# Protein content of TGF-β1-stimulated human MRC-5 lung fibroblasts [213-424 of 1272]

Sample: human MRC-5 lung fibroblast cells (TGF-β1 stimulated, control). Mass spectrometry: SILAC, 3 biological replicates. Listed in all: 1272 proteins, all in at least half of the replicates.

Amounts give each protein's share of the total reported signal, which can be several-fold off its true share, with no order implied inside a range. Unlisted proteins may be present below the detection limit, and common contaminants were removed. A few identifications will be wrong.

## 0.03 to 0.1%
ACLY (ATP-citrate synthase) [P53396]; ADH5 (Alcohol dehydrogenase class-3) [P11766]; AKR1B1 (Aldo-keto reductase family 1 member B1) [P15121]; ANXA4 (Annexin A4) [P09525]; ARF1/ARF3 (ADP-ribosylation factor 1) [P84077]; ASPH (Aspartyl/asparaginyl beta-hydroxylase) [Q12797]; ATP2A2 (Sarcoplasmic/endoplasmic reticulum calcium ATPase 2) [P16615]; BASP1 (Brain acid soluble protein 1) [P80723].
BSG (Basigin) [P35613]; CAPZB (F-actin-capping protein subunit beta) [B1AK87]; CAV1 (Caveolin-1) [Q03135]; CCT7 (T-complex protein 1 subunit eta) [Q99832]; CCT8 (T-complex protein 1 subunit theta) [P50990]; CD81 (CD81 antigen) [P60033]; CNN3 (Calponin-3) [Q15417]; COL4A2 (Collagen alpha-2(IV) chain) [P08572].
COPA (Coatomer subunit alpha) [P53621]; COPB2 (Coatomer subunit beta') [P35606]; CORO1C (Coronin-1C) [Q9ULV4]; COTL1 (Coactosin-like protein) [Q14019]; CSRP2 (Cysteine and glycine-rich protein 2) [Q16527]; CTSC (Dipeptidyl peptidase 1) [P53634]; DDOST (Dolichyl-diphosphooligosaccharide--protein glycosyltransferase 48 kDa subunit) [P39656]; DPP4 (Dipeptidyl peptidase 4) [P27487].
DSTN (Destrin) [P60981]; FBN2 (Fibrillin-2) [P35556]; FHL2 (Four and a half LIM domains protein 2) [Q14192]; FKBP1A (Peptidyl-prolyl cis-trans isomerase FKBP1A) [P62942]; FLNB (Filamin-B) [O75369]; GFPT1 (Glutamine--fructose-6-phosphate aminotransferase [isomerizing] 1) [Q06210]; GNAI2 (Guanine nucleotide-binding protein G(i) subunit alpha-2) [P04899]; H1-2/H1-4/H1-3 (Histone H1.2) [P16403].
H1-5 (Histone H1.5) [P16401]; HEXB (Beta-hexosaminidase subunit beta) [P07686]; HLA-A (HLA class I histocompatibility antigen, A alpha chain) [P04439]; HMGA2 (High mobility group protein HMGI-C) [P52926]; HNRNPA3 (Heterogeneous nuclear ribonucleoprotein A3) [P51991]; HNRNPC (Heterogeneous nuclear ribonucleoproteins C1/C2) [P07910]; HNRNPD (Heterogeneous nuclear ribonucleoprotein D0) [Q14103]; HNRNPM (Heterogeneous nuclear ribonucleoprotein M) [P52272].
HNRNPU (Heterogeneous nuclear ribonucleoprotein U) [Q00839]; HSPA4 (Heat shock 70 kDa protein 4) [P34932]; HSPB6 (Heat shock protein beta-6) [O14558]; IDH1 (Isocitrate dehydrogenase [NADP] cytoplasmic) [O75874]; LASP1 (LIM and SH3 domain protein 1) [Q14847]; LMAN1 (Protein ERGIC-53) [P49257]; LMAN2 (Vesicular integral-membrane protein VIP36) [Q12907]; MYL9 (Myosin regulatory light polypeptide 9) [P24844].
NCL (Nucleolin) [P19338]; NDRG1 (Protein NDRG1) [Q92597]; NES (Nestin) [P48681]; NQO1 (NAD(P)H dehydrogenase [quinone] 1) [P15559]; NT5E (5'-nucleotidase) [P21589]; P3H1 (Prolyl 3-hydroxylase 1) [Q32P28]; PLOD1 (Procollagen-lysine,2-oxoglutarate 5-dioxygenase 1) [Q02809]; PLS3 (Plastin-3) [P13797].
PSAT1 (Phosphoserine aminotransferase) [Q9Y617]; PTBP1 (Polypyrimidine tract-binding protein 1) [P26599]; RAB5C (Ras-related protein Rab-5C) [P51148]; RAB6A/RAB6B (Ras-related protein Rab-6A) [P20340]; RAB7A (Ras-related protein Rab-7a) [P51149]; RPL15 (Large ribosomal subunit protein eL15) [P61313]; RPL18 (Large ribosomal subunit protein eL18) [Q07020]; RPL18A (Large ribosomal subunit protein eL20) [Q02543].
RPL21 (Large ribosomal subunit protein eL21) [P46778]; RPL22 (Large ribosomal subunit protein eL22) [P35268]; RPL24 (Large ribosomal subunit protein eL24) [P83731]; RPL28 (Large ribosomal subunit protein eL28) [P46779]; RPL31 (Large ribosomal subunit protein eL31) [P62899]; RPL36 (Large ribosomal subunit protein eL36) [Q9Y3U8]; RPL5 (Large ribosomal subunit protein uL18) [P46777]; RPL6 (Large ribosomal subunit protein eL6) [Q02878].
RPLP2 (Large ribosomal subunit protein P2) [P05387]; RPN2 (Dolichyl-diphosphooligosaccharide--protein glycosyltransferase subunit 2) [P04844]; RPS12 (Small ribosomal subunit protein eS12) [P25398]; RPS2 (Small ribosomal subunit protein uS5) [P15880]; RPS5 (Small ribosomal subunit protein uS7) [P46782]; SEC61B (Protein transport protein Sec61 subunit beta) [P60468]; SEPTIN2 (Septin-2) [Q15019]; SET/SETSIP (Protein SET) [Q01105].
SFPQ (Splicing factor, proline- and glutamine-rich) [P23246]; SLC25A6/SLC25A4 (ADP/ATP translocase 3) [P12236]; SLC2A1 (Solute carrier family 2, facilitated glucose transporter member 1) [P11166]; SOD1 (Superoxide dismutase [Cu-Zn]) [P00441]; SPTAN1 (Spectrin alpha chain, non-erythrocytic 1) [Q13813]; SPTBN1 (Spectrin beta chain, non-erythrocytic 1) [Q01082]; SSR4 (Translocon-associated protein subunit delta) [P51571]; SYNCRIP (Heterogeneous nuclear ribonucleoprotein Q) [O60506].
TALDO1 (Transaldolase) [P37837]; TCP1 (T-complex protein 1 subunit alpha) [P17987]; TMED9 (Transmembrane emp24 domain-containing protein 9) [Q9BVK6]; TPT1 (Translationally-controlled tumor protein) [P13693]; UGGT1 (UDP-glucose:glycoprotein glucosyltransferase 1) [Q9NYU2]; WARS1 (Tryptophan--tRNA ligase, cytoplasmic) [P23381]; YWHAG (14-3-3 protein gamma) [P61981].

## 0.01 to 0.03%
A0A1W2PNV4 (Actin-related protein 2/3 complex subunit 1A); AARS1 (Alanine--tRNA ligase, cytoplasmic) [P49588]; ACTR2 (Actin-related protein 2) [P61160]; ANPEP (Aminopeptidase N) [P15144]; AP2A1 (AP-2 complex subunit alpha-1) [O95782]; AP2B1 (AP-2 complex subunit beta) [P63010]; ARPC2 (Actin-related protein 2/3 complex subunit 2) [O15144]; ATL3 (Atlastin-3) [Q6DD88]; ATP2B4 (Plasma membrane calcium-transporting ATPase 4) [P23634]; CAVIN3 (Caveolae-associated protein 3) [Q969G5]; CBR1 (Carbonyl reductase [NADPH] 1) [P16152]; CCT5 (T-complex protein 1 subunit epsilon) [P48643]; CD63 (CD63 antigen) [P08962]; CDC42 (Cell division control protein 42 homolog) [P60953]; CNN1 (Calponin-1) [P51911]; COPG1 (Coatomer subunit gamma-1) [Q9Y678]; CSTB (Cystatin-B) [P04080]; CTNNA1 (Catenin alpha-1) [P35221]; CTTN (Src substrate cortactin) [Q14247]; DARS1 (Aspartate--tRNA ligase, cytoplasmic) [P14868]; DBN1 (Drebrin) [Q16643]; DDX17 (Probable ATP-dependent RNA helicase DDX17) [Q92841]; DDX39B (Spliceosome RNA helicase DDX39B) [Q13838].
DHX9 (ATP-dependent RNA helicase A) [Q08211]; DPYSL3 (Dihydropyrimidinase-related protein 3) [Q14195]; EEF1B2 (Elongation factor 1-beta) [P24534]; EPB41L2 (Band 4.1-like protein 2) [O43491]; EPRS1 (Bifunctional glutamate/proline--tRNA ligase) [P07814]; ERO1A (ERO1-like protein alpha) [Q96HE7]; FASN (Fatty acid synthase) [P49327]; FERMT2 (Fermitin family homolog 2) [Q96AC1]; FHL1 (Four and a half LIM domains protein 1) [Q13642]; GBE1 (1,4-alpha-glucan-branching enzyme) [Q04446]; GDI1 (Rab GDP dissociation inhibitor alpha) [P31150]; GLB1 (Beta-galactosidase) [P16278]; GLUD1/GLUD2 (Glutamate dehydrogenase 1, mitochondrial) [P00367]; GNB2 (Guanine nucleotide-binding protein G(I)/G(S)/G(T) subunit beta-2) [P62879]; GRN (Progranulin) [P28799]; GSTM3 (Glutathione S-transferase Mu 3) [P21266]; GSTO1 (Glutathione S-transferase omega-1) [P78417]; HDLBP (Vigilin) [Q00341]; HMGB1/HMGB1P1 (High mobility group protein B1) [P09429]; HNRNPL (Heterogeneous nuclear ribonucleoprotein L) [P14866]; IARS1 (Isoleucine--tRNA ligase, cytoplasmic) [P41252]; ILK (Scaffold protein ILK) [Q13418]; KTN1 (Kinectin) [Q86UP2].
LGALS3 (Galectin-3) [P17931]; LMNB2 (Lamin-B2) [Q03252]; LOX (Protein-lysine 6-oxidase) [P28300]; LOXL2 (Lysyl oxidase homolog 2) [Q9Y4K0]; LRP1 (Prolow-density lipoprotein receptor-related protein 1) [Q07954]; LRRC59 (Leucine-rich repeat-containing protein 59) [Q96AG4]; MAP1B (Microtubule-associated protein 1B) [P46821]; MRC2 (C-type mannose receptor 2) [Q9UBG0]; MT2A/MT1M/MT1X/… (Metallothionein-2) [P02795]; MYDGF (Myeloid-derived growth factor) [Q969H8]; NARS1 (Asparagine--tRNA ligase, cytoplasmic) [O43776]; NIBAN2 (Protein Niban 2) [Q96TA1]; NUTF2 (Nuclear transport factor 2) [P61970]; P4HA1 (Prolyl 4-hydroxylase subunit alpha-1) [P13674]; PABPC1 (Polyadenylate-binding protein 1) [P11940]; PCYOX1 (Prenylcysteine oxidase 1) [Q9UHG3]; PDE5A (cGMP-specific 3',5'-cyclic phosphodiesterase) [O76074]; PDLIM4 (PDZ and LIM domain protein 4) [P50479]; PDLIM7 (PDZ and LIM domain protein 7) [Q9NR12]; PFKL (ATP-dependent 6-phosphofructokinase, liver type) [P17858]; PGRMC2 (Membrane-associated progesterone receptor component 2) [O15173]; PPP1CB (Serine/threonine-protein phosphatase PP1-beta catalytic subunit) [P62140]; PPP1R12A (Protein phosphatase 1 regulatory subunit 12A) [O14974].
PPP2R1A (Serine/threonine-protein phosphatase 2A 65 kDa regulatory subunit A alpha isoform) [P30153]; PRDX2 (Peroxiredoxin-2) [P32119]; PRDX5 (Peroxiredoxin-5, mitochondrial) [P30044]; PSMA5 (Proteasome subunit alpha type-5) [P28066]; PSMA6 (Proteasome subunit alpha type-6) [P60900]; PTMA (Prothymosin alpha) [P06454]; RAB11B/RAB11A (Ras-related protein Rab-11B) [Q15907]; RAB1A (Ras-related protein Rab-1A) [P62820]; RAB2A/RAB2B (Ras-related protein Rab-2A) [P61019]; RAC1/RAC3 (Ras-related C3 botulinum toxin substrate 1) [P63000]; RAP1B/RAP1BL (Ras-related protein Rap-1b) [P61224]; RPL10/RPL10L (Large ribosomal subunit protein uL16) [P27635]; RPL12 (Large ribosomal subunit protein uL11) [P30050]; RPL14 (Large ribosomal subunit protein eL14) [P50914]; RPL19 (Large ribosomal subunit protein eL19) [P84098]; RPL23 (Large ribosomal subunit protein uL14) [P62829]; RPL23A (Large ribosomal subunit protein uL23) [P62750]; RPL27 (Large ribosomal subunit protein eL27) [P61353]; RPL27A (Large ribosomal subunit protein uL15) [P46776]; RPL30 (Large ribosomal subunit protein eL30) [P62888]; RPL7A (Large ribosomal subunit protein eL8) [P62424]; RPL9 (Large ribosomal subunit protein uL6) [P32969]; RPLP1 (Large ribosomal subunit protein P1) [P05386].
RPS11 (Small ribosomal subunit protein uS17) [P62280]; RPS14 (Small ribosomal subunit protein uS11) [P62263]; RPS26/RPS26P11 (Small ribosomal subunit protein eS26) [P62854]; RPS3A (Small ribosomal subunit protein eS1) [P61247]; RPS6 (Small ribosomal subunit protein eS6) [P62753]; RPS7 (Small ribosomal subunit protein eS7) [P62081]; RRAS (Ras-related protein R-Ras) [P10301]; SCARB2 (Lysosome membrane protein 2) [Q14108]; SEC23A (Protein transport protein Sec23A) [Q15436]; SEPTIN7 (Septin-7) [Q16181]; SERPINE1 (Plasminogen activator inhibitor 1) [P05121]; SLC25A3 (Solute carrier family 25 member 3) [Q00325]; SLC3A2 (Amino acid transporter heavy chain SLC3A2) [P08195]; SOD2 (Superoxide dismutase [Mn], mitochondrial) [P04179]; SURF4 (Surfeit locus protein 4) [O15260]; THSD4 (Thrombospondin type-1 domain-containing protein 4) [Q6ZMP0]; TMED10 (Transmembrane emp24 domain-containing protein 10) [P49755]; TMEM43 (Transmembrane protein 43) [Q9BTV4]; TNS1 (Tensin-1) [Q9HBL0]; TPM1 (Tropomyosin 1) [Q6ZN40]; TTN (Titin) [Q8WZ42]; UBE2N (Ubiquitin-conjugating enzyme E2 N) [P61088]; UQCRC1 (Cytochrome b-c1 complex subunit 1, mitochondrial) [P31930].
USO1 (General vesicular transport factor p115) [O60763]; YWHAH (14-3-3 protein eta) [Q04917].